SIL1, Nucleotide exchange factor SIL1 in Sus scrofa [A0A5K1UHS3]

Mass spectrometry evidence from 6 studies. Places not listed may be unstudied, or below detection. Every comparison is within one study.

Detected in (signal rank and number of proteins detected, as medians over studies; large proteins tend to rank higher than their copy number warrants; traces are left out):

• granulosa cells — rank 1700 of 3100 (1 study)
• anterior pituitary cells — rank 2700 of 6400 (1 study)
• pancreas — rank 2900 of 6500 (2 studies, 2400 to 3300)
• pancreatic ductal organoids — rank 3500 of 8300 (1 study)
• liver — rank 3500 of 5600 (1 study)